**lsg1 – Large subunit GTPase 1 homolog, Danio rerio [Q6NY89]**

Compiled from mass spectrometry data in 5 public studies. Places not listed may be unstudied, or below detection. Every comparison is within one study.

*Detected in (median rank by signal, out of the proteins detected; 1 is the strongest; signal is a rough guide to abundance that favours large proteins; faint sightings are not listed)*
* PAC2 cells | #1700 of 6400 (1 study)
* liver | #2200 of 5200 (1 study)
* embryo | #3000 of 5700 (2 studies, 2000 to 4000)
* larval trunk | #3900 of 6800 (1 study)